## LOC100280324 (Succinate dehydrogenase [ubiquinone] flavoprotein subunit, mitochondrial), Zea mays [B8A372]

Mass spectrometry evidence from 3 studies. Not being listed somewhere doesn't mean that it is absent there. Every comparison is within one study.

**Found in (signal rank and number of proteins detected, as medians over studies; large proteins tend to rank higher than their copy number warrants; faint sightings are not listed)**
root (Zea mays with Herbaspirillum seropedicae) | no. 360 of 1000 (1 study)
root | no. 650 of 2200 (1 study)
leaf | no. 770 of 1700 (1 study)